# RELB Transcription factor RelB, Homo sapiens

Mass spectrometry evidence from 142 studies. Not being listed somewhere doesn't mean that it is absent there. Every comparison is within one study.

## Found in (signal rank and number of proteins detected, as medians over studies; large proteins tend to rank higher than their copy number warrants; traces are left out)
mature monocyte-derived dendritic cells (Homo sapiens with human herpesvirus 2) [no. 870 of 3800 (1 study)]
T2 cells [no. 1300 of 4700 (1 study)]
mature monocyte-derived dendritic cells (Homo sapiens with human herpesvirus 1) [no. 1200 of 3800 (1 study)]
macrophages [no. 1400 of 3900 (1 study)]
monocyte-derived mature dendritic cells (Homo sapiens with Human alphaherpesvirus 2) [no. 1400 of 3900 (1 study)]
monocyte-derived mature dendritic cells (Homo sapiens with Human alphaherpesvirus 1) [no. 1600 of 3900 (1 study)]
mature monocyte-derived dendritic cells [no. 1600 of 3800 (1 study)]
granulosa cells [no. 2000 of 5700 (1 study)]
THP-1 macrophages [no. 2000 of 5500 (3 studies, 1900 to 2600)]
RC-K8 cells [no. 2500 of 7800 (1 study)]
THP-1 macrophages (Homo sapiens with Vaccinia virus) [no. 2500 of 7200 (1 study)]
MD55A3 cells [no. 2600 of 7700 (1 study)]
monocyte-derived mature dendritic cells [no. 1800 of 3900 (1 study)]
renal proximal tubular epithelial cells (Homo sapiens with BK polyomavirus) [no. 2600 of 7500 (1 study)]
renal proximal tubular epithelial cells [no. 2800 of 7500 (1 study)]
JeKo-1 cells [no. 2400 of 5500 (1 study)]
monocyte-derived macrophages [no. 2500 of 5700 (2 studies, 2200 to 2800)]
HPB-ALL cells [no. 2200 of 3200 (1 study)]
HUVEC-CS cells [no. 3000 of 5900 (1 study)]
tonsil [no. 2800 of 5000 (1 study)]
OPM-2 cells [no. 3600 of 8100 (1 study)]
KBM-7 cells [no. 3500 of 7500 (1 study)]
HLE-B3 cells [no. 2700 of 4600 (1 study)]
iPSC-derived macrophages [no. 3800 of 9100 (1 study)]
HCCLM3 cells [no. 3100 of 5800 (1 study)]
H1299 cells [no. 3600 of 7500 (2 studies, 2900 to 4200)]
SK-N-SH cells (Homo sapiens with Severe acute respiratory syndrome coronavirus 2) [no. 2800 of 4600 (1 study)]
A549 cells (Homo sapiens with Severe acute respiratory syndrome coronavirus 2) [no. 3200 of 6000 (2 studies, 2900 to 3500)]
NCI-H2030 cells [no. 2900 of 5000 (1 study)]
JJN-3 cells [no. 3900 of 8400 (1 study)]
LP-1 cells [no. 3900 of 8100 (1 study)]
urothelial cells (Homo sapiens with BK polyomavirus) [no. 3800 of 7500 (1 study)]
SK-MEL-28 cells [no. 4700 of 11000 (1 study)]
SUM159PT cells [no. 3600 of 6200 (2 studies, 3100 to 4100)]
MM.1S cells [no. 3800 of 6900 (4 studies, 1200 to 4000)]
Burkitt lymphoma tumor [no. 3200 of 4900 (1 study)]
OVCAR-8 cells [no. 3600 of 6000 (1 study)]
urothelial cells [no. 4000 of 7500 (1 study)]
OCI-Ly1 cells [no. 4100 of 7900 (1 study)]
NCI-H929 cells [no. 4300 of 8500 (1 study)]
skin tumor [no. 3800 of 6500 (1 study)]
lymphoma cell lines [no. 4600 of 9100 (1 study)]
lentoid bodies [no. 4500 of 8700 (1 study)]
trophectoderm-like cells [no. 4500 of 8600 (1 study)]
T cells [no. 3600 of 5400 (1 study)]
SCaBER cells [no. 3600 of 5400 (1 study)]
MDA-MB-468 cells [no. 5100 of 11000 (1 study)]
DKFZ-BT66 cells [no. 3800 of 5700 (1 study)]
fibroblasts (Homo sapiens with Murine respirovirus) [no. 4200 of 7300 (1 study)]
SD-1 cells [no. 3800 of 5700 (1 study)]
HMy2.C1R cells [no. 4400 of 7700 (1 study)]
fibroblasts [no. 4300 of 7300 (1 study)]
HFFF2 cells [no. 4100 of 6700 (1 study)]
HFFF-TERT fibroblasts (Homo sapiens with human cytomegalovirus) [no. 4300 of 7300 (1 study)]
Huh7 cells [no. 5100 of 10000 (2 studies, 5000 to 5200)]
U2OS cells [no. 4600 of 8300 (4 studies, 3400 to 6400)]
A549 cells [no. 4400 of 7400 (6 studies, 2900 to 6500)]
mesenchymal stem cells [no. 4500 of 7500 (1 study)]
A549 cells (Homo sapiens with Simian adenovirus Y25 with Severe acute respiratory syndrome coronavirus 2) [no. 4200 of 6400 (1 study)]
MDA-MB-231 cells [no. 4200 of 6400 (8 studies, middle half 3400 to 5100)]
A375 cells [no. 4400 of 7100 (4 studies, 3500 to 5500)]
Ramos cells [no. 4300 of 6600 (1 study)]
PANC-1 cells [no. 4500 of 7200 (2 studies, 4100 to 5000)]
head and neck squamous cell carcinoma tumor [no. 5200 of 9200 (1 study)]
LPS141 cells [no. 4400 of 6600 (1 study)]
kidney tubular epithelial cells [no. 5200 of 9200 (1 study)]
SW480 cells [no. 4800 of 7800 (2 studies, 4500 to 5100)]
RKO cells [no. 4500 of 6600 (2 studies, 4000 to 4900)]
MEG-01 cells [no. 4800 of 7400 (1 study)]
HT-1080 cells [no. 5300 of 8900 (1 study)]
LM2 cells [no. 4900 of 7400 (1 study)]
Calu-3 cells (Homo sapiens with Severe acute respiratory syndrome coronavirus 2) [no. 5000 of 7500 (2 studies)]
SW1990 cells [no. 4800 of 7000 (1 study)]
SEM cells [no. 5200 of 8100 (1 study)]
HUVEC [no. 5600 of 8500 (1 study)]
SNU-C5 cells (Homo sapiens with Escherichia coli) [no. 6200 of 9100 (1 study)]
HCT116 cells [no. 6200 of 9000 (3 studies, 4100 to 6700)]
PSN1 cells [no. 6200 of 8900 (1 study)]
1321N1 cells [no. 7300 of 11000 (1 study)]

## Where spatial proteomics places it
cytosol [NCI-H727 cells, SGBS preadipocytes]

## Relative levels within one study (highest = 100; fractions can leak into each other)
pleura cancer cell lines 100, haematopoietic and lymphoid cancer cell lines 95, kidney cancer cell lines 86, autonomic ganglia cancer cell lines 76, down to biliary tract cancer cell lines 39
HCC1187 cells 100, BT-549 cells 70, HCC1954 cells 46, HCC1937 cells 35, down to LCC2 cells 16
BT-20 cells 100, HCC1143 cells 91, HCC38 cells 87, SUM149PT cells 85, down to MCF7 cells 26
BT-549 cells 100, MDA-MB-231 cells 66, MDA-MB-468 cells 64, HCC1937 cells 39, down to MDA-MB-453 cells 26
HPB-ALL cells 100, TALL-104 cells 54, COG-LL-356h cells 51, MN-60 cells 46, down to MOLT-4 cells 5
MOLM-16 cells 100, NOMO-1 cells 36

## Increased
dBET6-resistant vs parental, in human A1847 ovarian cancer cells: 1.9x (n=4)
CR-1-31-B (10 nM, 36 h) vs DMSO, in human A375 melanoma cells: 1.6x (n=4)
NS1 G184R vs NS1 G184 virus (dsRNA-binding mutant, F103/M106 background), in human A549 cells: quantified only in dsRBD mutant FM G184R (n=6)
influenza A virus infection (18 h) vs mock, in human A549 cells: 1.7x (n=3)
SARS-CoV-2 infection (24 h) vs uninfected, in human A549-ACE2 cells: 1.8x (n=2)
SARS-CoV-2 infection (24 h) vs mock, in human Calu-3 cells: 1.6x (n=3)
Torin vs DMSO, in cultured human cells (FamC set): 1.3x (n=4)
Sendai virus infection vs uninfected, in subcellular fractions of human fibroblast cells: 2.1x (n=3)
Sendai virus (8 h) vs uninfected, in human fibroblast cells: 1.5x (n=2)
HSV-1 infection 36 h vs 0 h, in human gingival fibroblasts cultured in vitro: 1.7x (n=3)
HSV-1 infection 48 h vs 0 h, in human gingival fibroblasts cultured in vitro: 1.9x (n=3)
HSV-1 infection 72 h vs 0 h, in human gingival fibroblasts cultured in vitro: 1.9x (n=3)
TGFB1 (10 ng/mL, 48 h) vs untreated, in human HCCLM3 hepatocellular carcinoma cells: 1.6x (n=3)
auxin-induced UPF1 depletion (15 h) vs DMSO, in human HCT116 cells with auxin-inducible degron-tagged UPF1: 1.6x (n=5)
auxin-induced UPF1 depletion (18 h) vs DMSO, in human HCT116 cells with auxin-inducible degron-tagged UPF1: 1.6x (n=5)
auxin-induced UPF1 depletion (24 h) vs DMSO, in human HCT116 cells with auxin-inducible degron-tagged UPF1: 2.2x (n=4)
RSL3 vs vehicle (DMSO), in human HT-1080 fibrosarcoma cells: 1.5x (n=3)
10 mM FAC with copper vs untreated, in human Huh7 hepatoma cells: 1.5x (n=4)
iPSC 201B7 vs parental dermal fibroblasts, in human induced pluripotent stem cells 201B7 vs human dermal fibroblasts HDF1388 in culture: 1.8x (n=3)
TNFα and IL-1β stimulation (7 days) vs unstimulated, in small extracellular vesicles from the supernatant of human iPSC-derived astrocytes: quantified only in TNFα+IL-1β D7 (n=5)
day 17 of differentiation vs day 0, in human induced pluripotent stem cells differentiated into keratinocytes in culture: 2.3x (n=5)
IFNγ plus LPS (48 h) vs untreated, in macrophages differentiated from human induced pluripotent stem cells: quantified only in M1 IFNγ+LPS (n=3)
LPS (24 h) vs unstimulated, in human iPSC-derived macrophages (KOLF2 line) differentiated in culture: 1.9x (n=3)
day 14 of neuronal differentiation vs undifferentiated iPSCs, in human KOLF2.1J iPSCs differentiated into neurons in culture: 3x (n=5)
TNF (24 h) vs untreated, in cultured human lung microvascular endothelial cells: 7.2x (n=3)
TGF-β1 (10 days) vs untreated, in human MCF10A cells: 1.3x (n=2)
co-culture with neural progenitor cells vs spheroids alone, in human MCF-7 breast cancer cells FACS-sorted from 3D spheroids: 1.5x (n=4)
palbociclib (7 days) vs DMSO, in serum-containing medium, in human MDA-MB-231 breast cancer cells: 1.4x (n=2)
M1 polarization (LPS + IFN-gamma) vs M2 polarization (IL-4 + IL-13), in in vitro polarized macrophages derived from blood monocytes of healthy donors: 2.4x (n=3)
500 nM brequinar (7 days) vs DMSO, in human PaTu-8902 pancreatic cancer cells: 1.6x (n=3)
5 uM brequinar (7 days) vs DMSO, in human PaTu-8902 pancreatic cancer cells: 2.2x (n=3)
signet ring carcinoma cells vs non-cancerous epithelial cells, in laser-microdissected cells from formalin-fixed prostate tissue of a patient with signet ring cell carcinoma: quantified only in signet ring cells (n=3)
day 8 vs day 0 of neuronal induction, 2D culture, in human ReNcell neural stem cells differentiated into neurons: 2.1x (n=2)
day 18 vs day 0 of neuronal induction, 2D culture, in human ReNcell neural stem cells differentiated into neurons: 2.6x (n=2)
day 8 vs day 0 of neuronal induction, 3D culture, in human ReNcell neural stem cells differentiated into neurons: 1.6x (n=2)
day 18 vs day 0 of neuronal induction, 3D culture, in human ReNcell neural stem cells differentiated into neurons: 1.3x (n=2)
FT671 vs DMSO, undifferentiated, in human SH-SY5Y neuroblastoma cells: quantified only in Undiff FT671 (n=3)
acidic pH 6.4 vs pH 7.4, both in hypoxia, in human SW1222 colorectal cancer cells: 1.6x (n=3)
tRNALeu(TAA) transfection vs no tRNA, both with 100 nM camptothecin, in human TOV-112D ovarian cancer cells treated with transfection reagent: 1.7x (n=3)
BAP1 overexpression vs control, in trophoblast organoids derived from human trophoblast stem cells: quantified only in Organoid BAP1-OE (n=3)
temozolomide for 6 days vs untreated, in human U251 glioblastoma cells under continuous temozolomide treatment: 3.1x (n=5)
temozolomide for 10 days vs untreated, in human U251 glioblastoma cells under continuous temozolomide treatment: 2.1x (n=5)
DON vs untreated, in human U937 promonocytic cells: 1.7x (n=3)
100 mM ethanol for 48 h vs untreated, in human VL-17A cells (HepG2 derivative overexpressing alcohol dehydrogenase and CYP2E1): 1.7x (n=5)

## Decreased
22Rv1 prostate cancer cells vs benign RWPE-1 cells, both in MEM, in human 22Rv1 prostate cancer cells vs human RWPE-1 benign prostate epithelial cells: quantified only in RWPE-1 MEM (n=3)
thalidomide-degrader-resistant vs parental, in human A1847 ovarian cancer cells: 1.9x (n=4)
osteogenic induction for 14 days vs growth medium (day 0), mock control cells, in human ASC/TERT1 adipose-derived mesenchymal stem cells carrying an empty vector: 3.7x (n=3)
osteogenic induction for 14 days vs growth medium (day 0), control shRNA cells, in human ASC/TERT1 adipose-derived mesenchymal stem cells carrying a control shRNA vector: 3.4x (n=3)
EBV infection (4 days) vs uninfected, in primary B cells isolated from human peripheral blood and cultured: 1.7x (n=3)
EBV infection (7 days) vs uninfected, in primary B cells isolated from human peripheral blood and cultured: 1.6x (n=3)
EBV infection (14 days) vs uninfected, in primary B cells isolated from human peripheral blood and cultured: 1.5x (n=3)
EBV infection (28 days) vs uninfected, in primary B cells isolated from human peripheral blood and cultured: 1.5x (n=3)
MVA infection (12 h) vs mock-infected, in human HFFF-TERT telomerase-immortalised foreskin fibroblasts: 1.6x (n=2)
DMAG-17 (3 days) vs untreated, in proliferative early-passage human IMR90 lung fibroblasts: 2.1x (n=3)
day 2 vs day 0 of neuronal differentiation, in H9 human embryonic stem cells differentiating into induced neurons by NGN2 induction: 2.3x (n=2)
day 4 vs day 0 of neuronal differentiation, in H9 human embryonic stem cells differentiating into induced neurons by NGN2 induction: 2x (n=2)
day 8 vs day 0 of neuronal differentiation, in H9 human embryonic stem cells differentiating into induced neurons by NGN2 induction: 1.5x (n=2)
day 10 vs day 0 of neuronal differentiation, in H9 human embryonic stem cells differentiating into induced neurons by NGN2 induction: 1.5x (n=2)
day 12 vs day 0 of neuronal differentiation, in H9 human embryonic stem cells differentiating into induced neurons by NGN2 induction: 1.3x (n=2)
day 3 of neuronal differentiation vs undifferentiated iPSCs, in human KOLF2.1J iPSCs differentiated into neurons in culture: 1.8x (n=5)
LNCaP prostate cancer cells vs benign RWPE-1 cells, both in MEM, in human LNCaP prostate cancer cells vs human RWPE-1 benign prostate epithelial cells: quantified only in RWPE-1 MEM (n=3)
M2a vs M1 polarization, both in 2D culture, in human macrophages cultured on type I collagen: 4.3x (n=2)
E14 (1 µM, 18 h) vs DMSO, in human MM.1S multiple myeloma cells: 1.8x (n=4)
PROTAC 5a1 plus PROTAC 43 (100 nM each, 5 h) vs DMSO, in human MV4-11 leukemia cells: 1.6x (n=4)
EZH2 inhibitor vs DMSO, in human OCI-Ly18 diffuse large B cell lymphoma cells: 2.4x (n=4)
DOT1L inhibitor plus EZH2 inhibitor vs DMSO, in human OCI-Ly18 diffuse large B cell lymphoma cells: 2x (n=4)
RMC-7977 (168 h) vs DMSO, in human PANC-1 pancreatic cancer cells: 1.8x (n=3)
diclofenac (6 h) vs untreated, in primary human hepatocytes in culture: 1.6x (n=3)
10 µM TBBPA vs DMSO (4 days), in in vitro differentiated human SGBS adipocytes: 1.9x (n=4)
MZ1-resistant vs parental, in human SUM159 breast cancer cells: 3.1x (n=4)

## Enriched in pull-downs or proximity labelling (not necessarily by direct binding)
G3BP1-APEX vs NES-APEX pull-down, both with DMSO and arsenate stress, in streptavidin pull-downs of APEX-biotinylated proteins from tetracycline-induced human U2OS cells under sodium arsenate stress: 2.8x (n=3)
G3BP1-APEX vs NES-APEX pull-down, both with QUMA-1 and arsenate stress, in streptavidin pull-downs of APEX-biotinylated proteins from tetracycline-induced human U2OS cells under sodium arsenate stress: 2.8x (n=4)

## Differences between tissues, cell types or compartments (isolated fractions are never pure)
nucleus vs cytosol, resting cells, in Homo sapiens CD4+ T cells: 2.4x lower (n=3)
membrane/organelle fraction vs cytosol, resting cells, in Homo sapiens CD4+ T cells: 2x lower (n=3)

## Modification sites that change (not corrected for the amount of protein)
S116 phosphorylation (Q01201): 30 min anti-IgM stimulation vs unstimulated, both with DMSO solvent, in human BL-2 Burkitt lymphoma cells: 1.6x lower (n=2)
S37 phosphorylation (Q01201): HBSS starvation (1 h) vs fed DMEM, in human A549 cells: 2.5x lower (n=6)
S37 phosphorylation (Q01201): 30 min anti-IgM stimulation vs unstimulated, both with DMSO solvent, in human BL-2 Burkitt lymphoma cells: 1.4x lower (n=2)
S37 phosphorylation (Q01201): Salmonella infection (30 min) vs uninfected, in human HCT116 cells: 2.4x lower (n=3)
S37 phosphorylation (Q01201): SCF (8 min) vs untreated, in human skin-derived mast cells cultured from skin: quantified only in SCF 8 min (n=3)
S573 phosphorylation (Q01201): 30 min anti-IgM stimulation vs unstimulated, both with DMSO solvent, in human BL-2 Burkitt lymphoma cells: 1.6x higher (n=2)
S573 phosphorylation (Q01201): 10% serum (10 min) vs untreated, in human BT-474 cells: 5.8x higher (n=4)
S573 phosphorylation (Q01201): 10% serum (10 min) vs untreated, in human cardiac myocytes (HCM) in culture: 2.3x higher (n=4)
S573 phosphorylation (Q01201): 10% serum (10 min) vs untreated, in human DLD-1 cells: 5.6x higher (n=4)
S573 phosphorylation (Q01201): MRTX1257 (24 h) vs DMSO, in human NCI-H358 lung cancer cells: 1.6x lower (n=4)
S573 phosphorylation (Q01201): 10% serum (10 min) vs untreated, in human HaCaT cells: 5.4x higher (n=4)
S573 phosphorylation (Q01201): 10% serum (10 min) vs untreated, in human HepG2 cells: 2.6x higher (n=4)
S573 phosphorylation (Q01201): 10% serum (10 min) vs untreated, in human ML-1 cells: 3.1x higher (n=4)
S573 phosphorylation (Q01201): USP7 inhibitor (2 h) vs untreated, in human retinal pigment epithelial cells: 3.5x higher (n=3)
S573 phosphorylation (Q01201): USP7 inhibitor (4 h) vs untreated, in human retinal pigment epithelial cells: 4.6x higher (n=2)
S573 phosphorylation (Q01201): DYRK1B-SFB overexpression (doxycycline, 36 h) vs DYRK1B control line, in human RPE1 epithelial cells: 3.3x higher (n=2)
S573 phosphorylation (Q01201): SCF (8 min) vs untreated, in human skin-derived mast cells cultured from skin: quantified only in SCF 8 min (n=3)
Y60 phosphorylation (Q01201): 30 min anti-IgM stimulation vs unstimulated, both with DMSO solvent, in human BL-2 Burkitt lymphoma cells: 3.2x higher (n=2)